## rbcL Ribulose bisphosphate carboxylase large chain in Zea mays

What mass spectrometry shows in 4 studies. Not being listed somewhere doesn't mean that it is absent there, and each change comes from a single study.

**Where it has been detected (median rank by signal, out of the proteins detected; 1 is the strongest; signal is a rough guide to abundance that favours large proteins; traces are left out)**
- leaf	rank 6 of 1400 (2 studies, 2 to 9)
- leaf (Zea mays with Bipolaris maydis)	rank 15 of 680 (1 study)

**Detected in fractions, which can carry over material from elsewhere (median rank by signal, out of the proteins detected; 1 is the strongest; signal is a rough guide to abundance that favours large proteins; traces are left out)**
- leaf, depleted of abundant proteins	rank 120 of 2100 (1 study)

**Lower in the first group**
- drought (10 days) vs well-watered, in inbred B73, in RuBisCO-depleted leaf extracts of maize inbred B73: 3.7-fold (n=3)
- PEG osmotic stress vs control in tolerant line, in leaves of popcorn maize seedlings of the osmotic-tolerant inbred line 1824-2: 2.5-fold (n=3)
- PEG osmotic stress vs control in sensitive line, in leaves of popcorn maize seedlings of the osmotic-sensitive inbred line 1877-3: 4.9-fold (n=3)